# Dynein regulatory complex subunit 7 (CHLRE_14g612700v5) in Chlamydomonas reinhardtii

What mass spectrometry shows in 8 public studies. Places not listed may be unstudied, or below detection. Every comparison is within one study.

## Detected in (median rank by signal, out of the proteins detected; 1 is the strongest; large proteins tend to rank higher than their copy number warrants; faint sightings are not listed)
cultured cells | no. 1900 of 4400 (6 studies, 1000 to 4300)

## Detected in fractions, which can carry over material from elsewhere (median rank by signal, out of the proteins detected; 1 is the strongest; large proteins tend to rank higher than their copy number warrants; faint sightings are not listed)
cultured cells, cilia | no. 27 of 820 (1 study)
cilia | no. 90 of 1100 (1 study)